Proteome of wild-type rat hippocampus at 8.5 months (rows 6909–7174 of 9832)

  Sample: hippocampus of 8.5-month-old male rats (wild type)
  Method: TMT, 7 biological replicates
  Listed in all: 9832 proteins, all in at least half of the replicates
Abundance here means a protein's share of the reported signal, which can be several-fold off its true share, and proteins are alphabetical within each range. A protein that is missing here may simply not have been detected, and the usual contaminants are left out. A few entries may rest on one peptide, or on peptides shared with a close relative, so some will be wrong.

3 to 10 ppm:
Gene	Name
Abcd1	ATP-binding cassette sub-family D member 1
Abhd13	Protein ABHD13
Acsm5	Acyl-coenzyme A synthetase ACSM5, mitochondrial
Acvr2a	Serine/threonine-protein kinase receptor
Adipor1	Adiponectin receptor 1
Afap1l2	Actin filament-associated protein 1-like 2
Agtrap	Type-1 angiotensin II receptor-associated protein
Ahdc1	AT hook, DNA binding motif, containing 1
Alkbh5	RNA demethylase ALKBH5
Alkbh6	Probable RNA/DNA demethylase ALKBH6
Amn1	Protein AMN1 homolog
Antxr2	Anthrax toxin receptor
Apoa2	Apolipoprotein A-II
Arap3	ArfGAP with RhoGAP domain, ankyrin repeat and PH domain 3
Arhgap31	Rho GTPase activating protein 31
Arl10	
Asah2	Neutral ceramidase
Atosa	Atos homolog protein A
Atp1a4	Sodium/potassium-transporting ATPase subunit alpha-4
Atp6v0c	V-type proton ATPase 16 kDa proteolipid subunit c
Atxn1	Ataxin-1
B9d1	B9 domain-containing protein 1
Bdkrb2	B2 bradykinin receptor
Bmp3	Bone morphogenetic protein 3
Bmpr1a	Bone morphogenetic protein receptor type-1A
Bpnt1	3'(2'),5'-bisphosphate nucleotidase 1
C5h1orf141	Similar to human chromosome 1 open reading frame 141
C9	Complement component C9
Ca5b	Carbonic anhydrase 5B, mitochondrial
Cabin1	Calcineurin binding protein 1
Cblb	E3 ubiquitin-protein ligase CBL
Ccdc181	Coiled-coil domain-containing protein 181
Ccdc86	Coiled-coil domain-containing protein 86
Cd274	Programmed cell death 1 ligand 1
Cd86	
Cdk5r1	Cyclin-dependent kinase 5 activator 1
Cdk5rap2	CDK5 regulatory subunit-associated protein 2
Cdkn2aipnl	CDKN2AIP N-terminal-like protein
Celf4	
Chac2	Putative glutathione-specific gamma-glutamylcyclotransferase 2
Chchd7	Coiled-coil-helix-coiled-coil-helix domain-containing protein 7
Chn2	
Chpt1	Cholinephosphotransferase 1
Chuk	Inhibitor of nuclear factor kappa-B kinase subunit alpha
Clec4f	C-type lectin domain family 4 member F
Clock	
Creg1	Cellular repressor of E1A-stimulated genes 1
Cyp20a1	Cytochrome P450, family 20, subfamily a, polypeptide 1
Cys1	Cystin 1
Dapk2	Death-associated protein kinase 2
Dcaf13	DDB1- and CUL4-associated factor 13
Ddx24	ATP-dependent RNA helicase
Ddx39a	ATP-dependent RNA helicase DDX39A
Dennd1b	DENN domain containing 1B
Dgat1	O-acyltransferase
Dhrsx	Polyprenol dehydrogenase
Dnaaf2	Protein kintoun
Dnajc28	DnaJ heat shock protein family (Hsp40) member C28
Dnase2	Deoxyribonuclease-2-alpha
Eif1a	Eukaryotic translation initiation factor 1A
Enpep	Glutamyl aminopeptidase
Entpd5	Ectonucleoside triphosphate diphosphohydrolase 5
Eral1	GTPase Era, mitochondrial
Eras	small monomeric GTPase
Esr1	Estrogen receptor
Fads6	Fatty acid desaturase 6
Fam193a	Family with sequence similarity 193, member A
Fam217b	Family with sequence similarity 217, member B
Fbxo28	F-box protein 28
Fez2	Fasciculation and elongation protein zeta 2
Fgr	Tyrosine-protein kinase Fgr
Flrt1	Leucine-rich repeat transmembrane protein FLRT1
Fmo1	Flavin-containing monooxygenase 1
Fndc5	Fibronectin type III domain-containing protein 5
Fra10ac1	Protein FRA10AC1 homolog
Fstl1	
Gemin2	Gem-associated protein 2
Gemin7	Gem-associated protein 7
Gemin8	GEM (Nuclear organelle) associated protein 8
Gga2	Golgi associated, gamma adaptin ear containing, ARF binding protein 2
Gid4	
Gle1	mRNA export factor GLE1
Glp2r	Glucagon-like peptide 2 receptor
Gmnn	Geminin, DNA replication inhibitor
Gpc6	Glypican 6
Gps2	G protein pathway suppressor 2
Grid2	Glutamate receptor ionotropic, delta-2
Grik3	Glutamate receptor ionotropic, kainate 3
Grk5	
Grpr	Gastrin-releasing peptide receptor
Gtf3c5	General transcription factor 3C polypeptide 5
Heatr3	HEAT repeat-containing protein 3
Heph	Hephaestin
Hltf	Helicase-like transcription factor
Hmgcll1	3-hydroxy-3-methylglutaryl-CoA lyase, cytoplasmic
Hsf1	Heat shock transcription factor 1
Hydin	Hydin, axonemal central pair apparatus protein
Hyi	Putative hydroxypyruvate isomerase
Hykk	Hydroxylysine kinase
Icmt	Protein-S-isoprenylcysteine O-methyltransferase
Igbp1b	
Igsf9b	Protein turtle homolog B
Ikbkb	Inhibitor of nuclear factor kappa-B kinase subunit beta
Insyn2a	Inhibitory synaptic factor 2A
Ints4	Integrator complex subunit 4
Irs1	Insulin receptor substrate 1
Isoc2	Isochorismatase domain-containing protein 2
Jun	Transcription factor Jun
Kcnj11	ATP-sensitive inward rectifier potassium channel 11
Kcnj9	G protein-activated inward rectifier potassium channel 3
Kctd13	
Kctd2	Potassium channel tetramerization domain containing 2
Kif20b	Kinesin family member 20B
Kntc1	Kinetochore associated 1
Kpna2	Importin subunit alpha
Lamtor4	Ragulator complex protein LAMTOR4
Lgals3bp	Galectin-3-binding protein
LOC102547811	
LOC102556347	
Lrrc4	Leucine-rich repeat-containing protein 4
Lrrc57	
Mak	Serine/threonine-protein kinase MAK
Map1a	Microtubule-associated protein 1A
Mast2	
Mcrs1	Microspherule protein 1
Med12l	Mediator complex subunit 12L
Mefv	Pyrin
Mest	Mesoderm-specific transcript homolog protein
Mfap5	Microfibril associated protein 5
Mfsd11	UNC93-like protein MFSD11
Mrpl20	
Mrpl35	Large ribosomal subunit protein bL35m
Mrpl36	Large ribosomal subunit protein bL36m
Mrto4	
Msh6	DNA mismatch repair protein
Mtrf1	Mitochondrial translation release factor 1
Mtrr	Methionine synthase reductase
Myd88	Myeloid differentiation primary response protein MyD88
Myh7b	Myosin-7B
Myt1l	Myelin transcription factor 1-like protein
Naa16	N(alpha)-acetyltransferase 16, NatA auxiliary subunit
Nadsyn1	
Neto2	Neuropilin and tolloid-like protein 2
Nkain4	Sodium/potassium-transporting ATPase subunit beta-1-interacting protein
Nmnat2	Nicotinamide-nucleotide adenylyltransferase
Nop10	H/ACA ribonucleoprotein complex subunit 3
Nphs1	Nephrin
Nps	Neuropeptide S
Nr2f1	Nuclear receptor subfamily 2, group F, member 1
Ogg1	N-glycosylase/DNA lyase
Orm1	Alpha-1-acid glycoprotein
Osbpl3	Oxysterol-binding protein
Osgin2	Oxidative stress induced growth inhibitor family member 2
Pard6a	Partitioning defective 6 homolog alpha
Pcbd1	Pterin-4-alpha-carbinolamine dehydratase
Pcdhga7	
Pde7b	Phosphodiesterase
Per2	Period circadian protein homolog 2
Pex16	Peroxisomal membrane protein PEX16
Phkg2	Phosphorylase b kinase gamma catalytic chain, liver/testis isoform
Pid1	
Pla2g16	
Plec	Plectin
Plekhh1	Pleckstrin homology, MyTH4 and FERM domain containing H1
Pno1	RNA-binding protein PNO1
Pnpla1	Patatin-like phospholipase domain containing 1
Podxl2	Podocalyxin-like 2
Pold1	DNA polymerase
Polr3gl	
Ptbp3	Polypyrimidine tract binding protein 3
Ptprr	Receptor-type tyrosine-protein phosphatase R
Pwp2	Periodic tryptophan protein 2 homolog
Pwwp3a	PWWP domain-containing DNA repair factor 3A
Rab7b	Ras-related protein Rab-7b
Rb1	Retinoblastoma-associated protein
Rftn1	Raftlin lipid raft linker 1
Rfx5	Regulatory factor X5
Ripk2	Receptor-interacting serine/threonine-protein kinase 2
Rlc-a	Myosin regulatory light chain RLC-A
Rnf41	
Rngtt	mRNA-capping enzyme
Rpf2	Ribosome production factor 2 homolog
S100a10	Protein S100-A10
Saa4	Hermansky-Pudlak syndrome 5 protein homolog
Samd12	Sterile alpha motif domain containing 12
Saraf	Store-operated calcium entry-associated regulatory factor
Sbspon	Somatomedin B and thrombospondin, type 1 domain containing
Schip1	Schwannomin interacting protein 1
Sema3f	Semaphorin 3F
Senp7	Sentrin-specific protease 7
Sept4	
Serpina3m	Serpin family A member 3M
Serpine1	Plasminogen activator inhibitor 1
Sfxn4	Sideroflexin 4
Sin3b	
Sipa1	Signal-induced proliferation-associated protein 1
Slain1	
Slc10a4	Sodium/bile acid cotransporter 4
Slc22a5	Slc22a5 protein
Slc35b1	Solute carrier family 35 member B1
Slc35b2	
Slc35f3	Solute carrier family 35, member F3
Slu7	
Smarca1	SWI/SNF related, matrix associated, actin dependent regulator of chromatin, subfamily a, member 1
Smarcc1	SWI/SNF related, matrix associated, actin dependent regulator of chromatin, subfamily c, member 1
Sorcs1	Sortilin-related VPS10 domain containing receptor 1
Spata31g1	SPATA31 subfamily G member 1
Spen	
Sppl2a	Signal peptide peptidase-like 2A
Spred2	Sprouty-related, EVH1 domain-containing protein 2
Srbd1	S1 RNA-binding domain-containing protein 1
Ssbp3	Single-stranded DNA-binding protein 3
Ssh1	protein-serine/threonine phosphatase
Syt4	Synaptotagmin-4
Taf11	Transcription initiation factor TFIID subunit 11
Tarbp2	RISC-loading complex subunit TARBP2
Tax1bp3	Tax1-binding protein 3
Tbc1d2b	TBC1 domain family, member 2B
Tcirg1	V-type proton ATPase subunit a
Tfdp2	Transcription factor
Tg	
Timm17a	Mitochondrial import inner membrane translocase subunit Tim17-A
Timp3	Metalloproteinase inhibitor 3
Tlcd3a	TLC domain containing 3A
Tlr3	Toll-like receptor 3
Tmem151b	
Tmem178b	Transmembrane protein 178B
Tmem200a	Transmembrane protein 200A
Tmem229a	
Tmem237	Transmembrane protein 237
Tmem240	Transmembrane protein 240
Tmem63a	Transmembrane protein 63a
Tnfaip3	Tumor necrosis factor alpha-induced protein 3
Tomm6	
Trim26	
Trim37	E3 ubiquitin-protein ligase TRIM37
Trim39	
Trim47	E3 ubiquitin-protein ligase TRIM47
Trmt6	tRNA (adenine(58)-N(1))-methyltransferase non-catalytic subunit TRM6
Tsga10	Testis-specific gene 10 protein
Tspyl5	Testis-specific Y-encoded-like protein 5
Ttc8	Tetratricopeptide repeat protein 8
Tulp4	Tubby-related protein 4
Txlng	Taxilin gamma
Ube2a	Ubiquitin-conjugating enzyme E2A
Ugt1a3	UDP-glucuronosyltransferase
Ulk2	non-specific serine/threonine protein kinase
Uqcc3	Ubiquinol-cytochrome-c reductase complex assembly factor 3
Usp40	Sorbitol dehydrogenase
Utp20	UTP20 small subunit processome component
Virma	Vir like m6A methyltransferase associated
Vrk3	Serine/threonine-protein kinase VRK3
Washc2c	WASH complex subunit 2C
Wdpcp	WD repeat containing planar cell polarity effector
Wdr3	WD repeat domain 3
Wdr55	WD repeat-containing protein 55
Wdr75	WD repeat-containing protein 75
Wdsub1	WD repeat, SAM and U-box domain-containing protein 1
Wwc3	WWC family member 3
Xiap	E3 ubiquitin-protein ligase XIAP
Yju2	Splicing factor YJU2
Zc3h12b	
Zdhhc14	Palmitoyltransferase
Zfp92	
Znhit3	
Znrf2	E3 ubiquitin-protein ligase ZNRF2